yod1 (Ubiquitin thioesterase OTU1) in Danio rerio [Q567B1]

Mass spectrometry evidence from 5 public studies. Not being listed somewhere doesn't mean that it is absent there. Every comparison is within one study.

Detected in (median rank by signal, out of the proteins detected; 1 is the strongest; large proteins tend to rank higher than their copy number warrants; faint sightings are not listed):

sperm: no. 1300 of 4700 (1 study)
embryo: no. 2100 of 7700 (1 study)
PAC2 cells: no. 2000 of 6400 (1 study)
larva: no. 2600 of 6000 (1 study)
larval trunk: no. 2900 of 5700 (1 study)

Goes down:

day 28 (late stationary phase) vs day 4 (early exponential phase) — zebrafish PAC2 embryonic cell line cultured cells — 1.6-fold (n=3)
day 18 (early stationary phase) vs day 7 (mid-exponential phase) — zebrafish PAC2 embryonic cell line cultured cells — 1.8-fold (n=3)